**CD63 – Tetraspanin in Cavia porcellus**

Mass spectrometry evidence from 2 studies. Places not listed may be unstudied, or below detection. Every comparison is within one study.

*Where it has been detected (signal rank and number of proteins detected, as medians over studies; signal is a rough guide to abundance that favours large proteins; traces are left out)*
sclera: #1300 of 6100 (1 study)
choroid: #1800 of 6700 (1 study)
retina: #3900 of 6600 (1 study)

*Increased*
aortic constriction plus isoproterenol heart failure vs sham control [left ventricle free wall of guinea pig hearts]: 1.6× (n=4)